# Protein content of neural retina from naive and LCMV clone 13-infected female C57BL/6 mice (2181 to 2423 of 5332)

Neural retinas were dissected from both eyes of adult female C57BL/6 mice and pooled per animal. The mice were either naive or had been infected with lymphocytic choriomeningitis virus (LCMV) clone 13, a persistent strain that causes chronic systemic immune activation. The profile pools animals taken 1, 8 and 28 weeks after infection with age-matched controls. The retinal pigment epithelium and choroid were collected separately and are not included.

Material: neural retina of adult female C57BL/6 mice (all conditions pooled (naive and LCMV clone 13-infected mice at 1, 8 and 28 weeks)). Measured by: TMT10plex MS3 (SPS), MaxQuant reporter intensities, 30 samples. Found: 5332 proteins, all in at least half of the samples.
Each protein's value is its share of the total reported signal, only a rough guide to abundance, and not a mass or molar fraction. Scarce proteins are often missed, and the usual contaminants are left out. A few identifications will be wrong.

Cetn2/Cetn1: 39 ppm; Nt5dc3: 39 ppm; Rnf20: 39 ppm; Erap1: 39 ppm; Cggbp1: 39 ppm; Sar1a: 39 ppm; Rnf2: 39 ppm; Nsun2: 39 ppm; Ncbp2: 39 ppm; Golga4: 38 ppm; Selenoh: 38 ppm; Prodh: 38 ppm.
Rnf40: 38 ppm; Ncoa5: 38 ppm; Bag1: 38 ppm; Micu3: 38 ppm; Enah: 38 ppm; Senp7: 38 ppm; Adprs: 38 ppm; Apip: 38 ppm; Faf1: 38 ppm; Acot9/Acot10: 38 ppm; Mesd: 38 ppm; Tagln: 38 ppm.
Cep290: 38 ppm; Agap1: 38 ppm; Tdrkh: 38 ppm; Gar1: 38 ppm; Obp1a: 38 ppm; Gpr37: 38 ppm; Ahcyl2: 38 ppm; Arl8b: 38 ppm; Mob4: 38 ppm; Calcoco1: 38 ppm; Hmgcs1: 38 ppm; Ube2o: 37 ppm.
Srp9: 37 ppm; Smarcd1: 37 ppm; Lsm4: 37 ppm; Myg1: 37 ppm; Plcb1: 37 ppm; Mark2: 37 ppm; Mmab: 37 ppm; Oxsr1: 37 ppm; Skic8: 37 ppm; Ssr1: 37 ppm; Ptpn23: 37 ppm; Vps13c: 37 ppm.
Vps4b: 37 ppm; Trmt5: 37 ppm; G3bp1: 37 ppm; Sec16a: 37 ppm; Nelfb: 37 ppm; Tmcc2: 37 ppm; Prpf38b: 37 ppm; M6pr: 37 ppm; Rp1l1: 37 ppm; Epb41l1: 37 ppm; Rps28: 37 ppm; Tomm34: 37 ppm.
Ndufb8: 37 ppm; Nek7: 37 ppm; Thoc7: 37 ppm; Strn3: 37 ppm; Gdap1l1: 37 ppm; Pithd1: 37 ppm; Atg7: 36 ppm; Ube2k: 36 ppm; Tbce: 36 ppm, found in 20 of 30; Polb: 36 ppm; Csad: 36 ppm; Zranb2: 36 ppm.
Flot1: 36 ppm; Micu1: 36 ppm; Nefh: 36 ppm; Bcam: 36 ppm; Cfap20: 36 ppm; Mpp1: 36 ppm; Pom121: 36 ppm, found in 20 of 30; Acsf3: 36 ppm; Elmod1: 36 ppm; Polr2g: 36 ppm; Ybx1: 36 ppm; Eif2b1: 36 ppm.
Aldh18a1: 36 ppm; Golga2: 36 ppm; Smg5: 36 ppm; Cstb: 36 ppm; Smndc1: 36 ppm; Abcd3: 36 ppm; Nup160: 36 ppm; Krt8: 36 ppm; Cd81: 36 ppm; Drg1: 36 ppm; Pmm1: 36 ppm; Tomm20: 36 ppm.
Dnajb6: 36 ppm; Asap2: 36 ppm; Fn3k: 36 ppm; Efr3a: 36 ppm; Gns: 36 ppm; Sypl1: 36 ppm; Ppm1e: 36 ppm; Stt3b: 35 ppm; Gldc: 35 ppm; Asap1: 35 ppm; Vps18: 35 ppm; Ppil4: 35 ppm.
Naa50: 35 ppm; Slc12a2: 35 ppm; Glrx5: 35 ppm; Arhgef7: 35 ppm; Gss: 35 ppm; Ttll12: 35 ppm; Eml1: 35 ppm; Cd47: 35 ppm; Cnpy2: 35 ppm; Niban2: 35 ppm; Stk38l: 35 ppm; Vsx2: 35 ppm.
Pycr2: 35 ppm; Eri3: 35 ppm; Camk2a: 35 ppm; Rabl6: 35 ppm; Abcf2: 35 ppm; Stx7: 35 ppm; Tnpo3: 35 ppm; Inpp4b: 35 ppm; Trappc6b: 35 ppm; Rabgap1: 35 ppm; Cxadr: 35 ppm; Rbm28: 35 ppm.
Ociad1: 35 ppm; Rbbp5: 35 ppm; Trip12: 35 ppm; Aldh4a1: 34 ppm; Ebna1bp2: 34 ppm; Rpl36: 34 ppm; Ephb2: 34 ppm; Cox4i2: 34 ppm; Clpx: 34 ppm; Plch2: 34 ppm; Nelfa: 34 ppm; Pdcd6: 34 ppm.
Ufc1: 34 ppm; Fibp: 34 ppm; Sphkap: 34 ppm; Rbbp6: 34 ppm; Stk39: 34 ppm; Rpl37a: 34 ppm; Srpk2: 34 ppm; Rab21: 34 ppm; Tm9sf3: 34 ppm; Prkaca: 34 ppm; Rabgef1: 34 ppm; Luc7l: 34 ppm.
Snf8: 34 ppm; Ttc8: 34 ppm; Zc3h15: 34 ppm; Cntnap1: 33 ppm; Ahsg: 33 ppm; Cope: 33 ppm; Syap1: 33 ppm; Fbn1: 33 ppm; Mtnd5: 33 ppm; Rab12: 33 ppm; Terf2: 33 ppm; Nme3: 33 ppm.
Rabggtb: 33 ppm; Map1lc3b: 33 ppm; Ppp6r3: 33 ppm; Fyttd1: 33 ppm; Mras: 33 ppm; Pals1: 33 ppm; Trim3: 33 ppm; Marchf5: 33 ppm; Pes1: 33 ppm; Rrp1b: 33 ppm; Ermn: 33 ppm; Usp4: 33 ppm.
Srsf10: 33 ppm; Abcb1a/Abcb1b: 33 ppm; Dpm1: 33 ppm; Bltp1: 33 ppm; Atxn2: 33 ppm; Pitpnc1: 33 ppm; Ptpn2: 33 ppm; Gabarapl2: 33 ppm; Lamp2: 33 ppm; Tpd52l2: 33 ppm; Gclc: 32 ppm; Nudt5: 32 ppm.
Rtbdn: 32 ppm; Arl1: 32 ppm; Pitpnb: 32 ppm; Sympk: 32 ppm; Bcl7b: 32 ppm; Gatad2b: 32 ppm; Lsm14a: 32 ppm; Trrap: 32 ppm; Lbr: 32 ppm; Cryl1: 32 ppm; Arf4: 32 ppm; Guca1b: 32 ppm.
Chchd2: 32 ppm; Prkaa1: 32 ppm; Zfp292: 32 ppm; Mrps22: 32 ppm; Eml2: 32 ppm; C1qbp: 32 ppm; Psme2: 32 ppm; Sh3gl1: 32 ppm; Erc1: 32 ppm; Dnttip2: 32 ppm; Sf3b4: 32 ppm; Hexb: 32 ppm.
Syt2: 32 ppm; Ctps1: 32 ppm; Fbxo22: 32 ppm; Gapvd1: 32 ppm; Pdcl: 32 ppm; Urod: 32 ppm; Nudt3: 32 ppm; Dnajc16: 32 ppm; Krt18: 32 ppm; Eif3m: 32 ppm; Atp5if1: 31 ppm, found in 20 of 30; Snu13: 31 ppm.
Cdc42bpa: 31 ppm; Agpat1: 31 ppm; Armc10: 31 ppm; Smpd2: 31 ppm; Zc3h14: 31 ppm; Slc27a4: 31 ppm; Nhp2: 31 ppm; Fcsk: 31 ppm; Arpc3: 31 ppm; Galm: 31 ppm; Eif3f: 31 ppm; Smarcal1: 31 ppm.
Cpsf2: 31 ppm; Eif3k: 31 ppm; Vps52: 31 ppm.